# TMCO1 Uncharacterized protein, Equus caballus [ENSECAP00000000347]

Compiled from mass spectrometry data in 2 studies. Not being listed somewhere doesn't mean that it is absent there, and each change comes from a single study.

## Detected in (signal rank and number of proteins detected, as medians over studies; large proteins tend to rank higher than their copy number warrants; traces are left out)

deep digital flexor tendon | rank 2100 of 3900 (1 study)
common digital extensor tendon | rank 2100 of 3800 (1 study)
superficial digital flexor tendon | rank 2300 of 4600 (1 study)
left atrium | rank 2300 of 4500 (1 study)
left ventricle | rank 2700 of 4500 (1 study)
right ventricle | rank 2800 of 4600 (1 study)
right atrium | rank 2900 of 4800 (1 study)